F8 (Coagulation factor VIII) in Homo sapiens

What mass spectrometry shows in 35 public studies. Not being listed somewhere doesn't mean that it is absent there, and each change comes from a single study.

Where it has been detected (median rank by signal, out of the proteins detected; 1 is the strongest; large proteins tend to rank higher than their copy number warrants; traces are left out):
- blood plasma  #470 of 840 (3 studies, 59 to 660)
- blood serum  #620 of 1300 (1 study)
- IMR-32 cells  #1500 of 3200 (1 study)
- NCI-H2030 cells  #2200 of 6200 (1 study)
- liver endothelial cells  #3300 of 8400 (1 study)
- heart left ventricle  #2900 of 5300 (2 studies, 1700 to 4100)
- aortic endothelial cells  #3700 of 8600 (1 study)
- iPSC-derived macrophages  #4100 of 9100 (1 study)
- HUVEC  #3900 of 8500 (1 study)
- lung endothelial cells  #4000 of 8500 (1 study)
- hepatocytes  #3200 of 5100 (1 study)
- blood outgrowth endothelial cells  #4300 of 8300 (1 study)
- HEK293 cells  #4700 of 8700 (2 studies, 4600 to 4800)
- cardiac endothelial cells  #4700 of 8400 (1 study)
- fibroblasts (Homo sapiens with Human betaherpesvirus 5)  #4400 of 6900 (1 study)
- SK-MEL-2 cells  #4300 of 6600 (1 study)
- fibroblasts  #4400 of 6800 (1 study)
- liver sinusoidal endothelial cells  #4600 of 6800 (1 study)
- OVCAR-3 cells  #5100 of 7300 (1 study)
- HCT116 cells  #5500 of 8300 (1 study)
- kidney endothelial cells  #5500 of 8500 (1 study)

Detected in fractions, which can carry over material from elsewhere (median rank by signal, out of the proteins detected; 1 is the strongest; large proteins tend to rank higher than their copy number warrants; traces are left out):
- MDA-MB-231 cells, mitochondria  #50 of 2100 (1 study)
- MCF-12F cells, mitochondria  #190 of 2100 (1 study)
- blood plasma, extracellular vesicles  #270 of 1400 (4 studies, 54 to 700)
- blood serum, depleted of abundant proteins  #200 of 750 (2 studies, 91 to 320)
- blood plasma, depleted of abundant proteins  #440 of 3000 (3 studies, 180 to 760)
- glioblastoma cells, mitochondria-associated membranes  #1600 of 7500 (1 study)

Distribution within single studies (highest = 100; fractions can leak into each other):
- urinary tract cancer cells 100, pleura cancer cell lines 85, upper aerodigestive tract cancer cell lines 73, pancreas cancer cell lines 69, down to thyroid cancer cells 25
- T47D cells mitochondria 100, MDA-MB-231 cells mitochondria 88, MCF-12F cells mitochondria 15

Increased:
- immediately after sprint-interval exercise vs before exercise, in blood plasma of adults undergoing sprint-interval exercise: 3.2-fold (n=8)
- first postoperative day vs before surgery, in serum of patients undergoing elective major surgery: 1.9-fold (n=20)
- reconditioning with whole blood vs decellularized, in tissue-engineered human veins: 3.6-fold (n=15)

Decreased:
- rosiglitazone vs solvent control, in adipocytes differentiated in culture from stromal vascular fraction cells of human subcutaneous adipose tissue: 1.5-fold (n=7)
- narciclasine (24 h) vs DMSO, in human HMC3 microglial cells: 2.7-fold (n=3)
- large cell carcinoma vs adenocarcinoma, in early-stage non-small cell lung cancer tumours: 1.4-fold (n=22)

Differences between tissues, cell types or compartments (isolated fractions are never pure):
- nucleus vs whole cell input, in human neural stem cells: 1.6-fold lower (n=4)